== Shmt1 (Serine hydroxymethyltransferase) in Rattus norvegicus ==

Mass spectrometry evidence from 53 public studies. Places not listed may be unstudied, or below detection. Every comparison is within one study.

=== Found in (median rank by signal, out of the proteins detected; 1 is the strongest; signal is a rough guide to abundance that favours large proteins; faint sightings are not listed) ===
- INS-1 cells | rank 210 of 5000 (1 study)
- cultured neuronal cells | rank 430 of 6300 (1 study)
- liver | rank 340 of 3500 (9 studies, middle half 290 to 440)
- INS-1E cells | rank 470 of 6300 (2 studies, 220 to 710)
- kidney tubules | rank 520 of 5900 (1 study)
- prostate | rank 430 of 3900 (1 study)
- heart primordium | rank 600 of 7200 (1 study)
- spermatids | rank 480 of 4200 (1 study)
- primary hepatocytes | rank 350 of 2200 (1 study)
- kidney | rank 600 of 6200 (4 studies, 440 to 680)
- thymus | rank 510 of 3800 (1 study)
- primitive heart tube | rank 770 of 7100 (1 study)
- spermatocytes | rank 620 of 4300 (1 study)
- lung | rank 1000 of 7600 (2 studies, 1000 to 1100)
- PC12 cells | rank 750 of 3700 (2 studies, 680 to 830)
- ovary | rank 610 of 2400 (1 study)
- cerebrospinal fluid | rank 450 of 990 (1 study)
- glomerulus | rank 1200 of 6200 (1 study)
- urine | rank 650 of 1900 (1 study)
- NR8383 cells | rank 1300 of 6000 (1 study)
- testis | rank 1200 of 4400 (2 studies, 850 to 1400)
- bronchoalveolar lavage fluid | rank 580 of 1100 (1 study)
- Sertoli cells | rank 1200 of 4400 (1 study)
- bone marrow mesenchymal stromal cells | rank 1600 of 7300 (1 study)
- liver microtissues | rank 560 of 880 (1 study)
- oligodendrocyte precursor cells | rank 1100 of 3400 (1 study)
- skeletal muscle | rank 1200 of 3400 (1 study)
- submandibular gland | rank 1700 of 4700 (1 study)
- heart left ventricle | rank 1500 of 3300 (2 studies, 1300 to 1600)
- cardiomyocytes | rank 1600 of 4000 (3 studies, 1400 to 2800)
- astrocytes | rank 1600 of 3700 (1 study)
- colon | rank 1200 of 1800 (1 study)
- cardiac fibroblasts | rank 1600 of 2800 (1 study)
- R28 cells | rank 2000 of 4200 (1 study)
- left ventricle | rank 2500 of 5400 (1 study)
- right ventricle | rank 2600 of 5300 (1 study)
- heart | rank 2800 of 5700 (2 studies, 2700 to 2800)
- left atrium | rank 3000 of 5600 (1 study)
- right atrium | rank 3100 of 5700 (1 study)
- spinal cord | rank 4200 of 7100 (1 study)
- hippocampus | rank 4400 of 7300 (2 studies, 3600 to 5200)

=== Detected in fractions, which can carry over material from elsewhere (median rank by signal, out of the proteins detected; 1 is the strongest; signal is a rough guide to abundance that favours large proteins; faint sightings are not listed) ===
- INS-1E cells, cytoplasm | rank 310 of 6800 (1 study)
- outer renal cortex, depleted of abundant proteins | rank 220 of 1500 (1 study)
- juxtamedullary renal cortex, depleted of abundant proteins | rank 240 of 1500 (1 study)
- cultured neuronal cells, culture medium | rank 800 of 2900 (1 study)
- liver, microsomes | rank 1300 of 5400 (1 study)

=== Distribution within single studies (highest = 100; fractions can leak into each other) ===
- kidney 100, testis 34, lung 24, skeletal muscle 20
- tumor cell spheroids 100, angiotumoroids 35, microvascular fragment spheroids 23
- fractions of INS-1E cells: cytoplasm 100, whole 31, nucleus 1, membranes 1

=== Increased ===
- angiotumoroid (tumor cells plus microvascular fragments) vs microvascular fragment spheroid — angiotumoroids of primary rat breast tumor cells co-cultured with adipose-derived microvascular fragments in low-attachment culture vs spheroids of rat adipose-derived microvascular fragments grown in low-attachment culture — 1.5x (n=4)
- 3 days of differentiation vs undifferentiated myoblasts — membrane-enriched fraction of rat L6 myoblast cell line differentiated into myotubes — 1.5x (n=3)
- 7-day myotubes vs undifferentiated myoblasts — membrane-enriched fraction of rat L6 myoblast cell line differentiated into myotubes — 2.5x (n=3)
- Tbx18 transduction vs GFP transduction — neonatal rat ventricular myocytes in culture — 1.3x (n=5)

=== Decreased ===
- angiotumoroid (tumor cells plus microvascular fragments) vs tumor cell spheroid — angiotumoroids of primary rat breast tumor cells co-cultured with adipose-derived microvascular fragments in low-attachment culture vs spheroids of primary rat breast tumor cells grown in low-attachment culture — 2.6x (n=4)

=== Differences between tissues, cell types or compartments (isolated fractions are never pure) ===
- defect callus with scaffold vs contralateral bone, diabetic rats, 21 days — femoral bone tissue of rats — 1.7x lower (n=4)
- cytoplasm vs total lysate — Rattus norvegicus INS-1E cells — 2.5x higher (n=3)
- membrane fraction vs total lysate — Rattus norvegicus INS-1E cells — 50x lower (n=3)
- nucleus vs total lysate — Rattus norvegicus INS-1E cells — 36x lower (n=3)
- tubules vs glomeruli, after ex vivo perifusion — Rattus norvegicus — 3.9x higher (n=3)
- lung vs kidney — Rattus norvegicus — 4.4x lower (n=4)
- leg muscle vs kidney — Rattus norvegicus — 4.5x lower (n=4)
- testis vs kidney — Rattus norvegicus — 2.9x lower (n=4)
- testis vs liver — Rattus norvegicus — 2.8x lower (n=3)

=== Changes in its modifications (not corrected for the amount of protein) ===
- S657 phosphorylation (Q6TXG7): cyclosporine A (3 weeks) vs saline vehicle — kidney of Wistar rats — 1.4x lower (n=4)